## PI 16:0_22:4

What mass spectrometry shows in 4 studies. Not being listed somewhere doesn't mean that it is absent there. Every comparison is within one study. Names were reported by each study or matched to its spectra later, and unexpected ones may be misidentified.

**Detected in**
  tongue (Homo sapiens)  1 study
  MDA-MB-231 cells (Homo sapiens)  1 study
  liver (Macaca fascicularis)  1 study
  blood serum (Macaca fascicularis)  1 study
  hepatic portal vein serum (Macaca fascicularis)  1 study
  lung airways (Mus musculus)  1 study
  KPC cells (Mus musculus)  1 study

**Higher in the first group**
  human MDA-MB-231 breast cancer cells | Zeb1 stable knockdown vs shCtrl control | 2.2x (n=9)
  tongue epithelial tissue of oral cancer patients | oral squamous cell carcinoma vs healthy contralateral tongue tissue | 2.3x (n=10)